CELE_K06A5.2 (DUF389 domain membrane protein) in Caenorhabditis elegans [O44551]

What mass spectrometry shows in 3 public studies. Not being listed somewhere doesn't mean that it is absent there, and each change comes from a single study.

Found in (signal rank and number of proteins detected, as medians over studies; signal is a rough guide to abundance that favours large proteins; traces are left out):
- whole organism; no. 2400 of 5300 (1 study)
- young adult; no. 2600 of 5400 (1 study)

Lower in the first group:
- day 6 vs day 0, wild type, in insoluble protein aggregates from Caenorhabditis elegans: quantified only in wt D0 (n=3)
- cisplatin (300 ug/ml, 6 h) vs untreated, in 1-day-old adult Caenorhabditis elegans wild-type worms: 1.4x (n=4)
- cisplatin (300 ug/ml, 6 h) vs untreated, in sek-1 mutants, in 1-day-old adult Caenorhabditis elegans sek-1 mutant worms: 2x (n=4)